trio, Triple functional domain protein in Danio rerio

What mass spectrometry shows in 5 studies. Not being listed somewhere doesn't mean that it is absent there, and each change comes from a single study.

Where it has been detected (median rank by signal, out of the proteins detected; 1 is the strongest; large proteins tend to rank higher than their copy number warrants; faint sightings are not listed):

* brain [rank 270 of 800 (1 study)]
* retina [rank 630 of 1300 (1 study)]
* PAC2 cells [rank 1600 of 6400 (1 study)]
* larval trunk [rank 2900 of 6800 (1 study)]
* embryo [rank 3600 of 7700 (1 study)]

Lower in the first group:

* day 14 (stationary phase) vs day 8 (exponential phase) [zebrafish PAC2 embryonic cell line cultured cells]: 1.6-fold (n=4)
* day 28 (late stationary phase) vs day 4 (early exponential phase) [zebrafish PAC2 embryonic cell line cultured cells]: 1.9-fold (n=3)
* day 18 (early stationary phase) vs day 7 (mid-exponential phase) [zebrafish PAC2 embryonic cell line cultured cells]: 1.9-fold (n=3)